## ACACA Acetyl-CoA carboxylase 1 in Felis catus [A0ABI8ACI9]

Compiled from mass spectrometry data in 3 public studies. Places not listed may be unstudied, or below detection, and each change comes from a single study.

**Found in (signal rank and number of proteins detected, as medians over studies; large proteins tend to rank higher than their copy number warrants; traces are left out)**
  renal medulla | #110 of 2400 (1 study)
  renal cortex | #410 of 2600 (1 study)
  oocytes | #1400 of 3200 (1 study)
  skeletal muscle | #1300 of 2100 (1 study)